Sus scrofa ABHD16A, Phosphatidylserine lipase ABHD16A

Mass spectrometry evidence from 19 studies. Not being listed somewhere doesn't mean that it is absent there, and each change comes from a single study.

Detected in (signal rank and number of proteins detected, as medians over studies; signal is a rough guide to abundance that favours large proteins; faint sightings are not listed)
- pituitary gland: #520 of 6400 (1 study)
- granulosa cells: #410 of 3100 (1 study)
- anterior pituitary cells: #960 of 6400 (1 study)
- caudate nucleus: #1300 of 5100 (1 study)
- heart: #1000 of 2400 (1 study)
- kidney: #1400 of 3300 (1 study)
- sperm: #1000 of 1700 (1 study)
- sperm: #1100 of 1800 (1 study)
- cecum: #1600 of 3500 (1 study)
- cerebral cortex: #1900 of 4600 (1 study)
- breast: #1400 of 2200 (1 study)
- endometrium: #2200 of 5100 (1 study)
- liver: #2500 of 5600 (1 study)
- ileum: #2000 of 3300 (1 study)
- longissimus dorsi muscle: #2500 of 5100 (1 study)
- pancreas: #2800 of 6500 (2 studies, 2700 to 3000)
- jejunum: #2100 of 3500 (1 study)
- distal colon: #2000 of 3200 (1 study)
- heart left ventricle: #2200 of 3500 (1 study)
- lung: #3000 of 6100 (1 study)
- lung: #2700 of 4600 (1 study)
- proximal colon: #2300 of 3500 (1 study)
- pancreatic ductal organoids: #4200 of 8300 (1 study)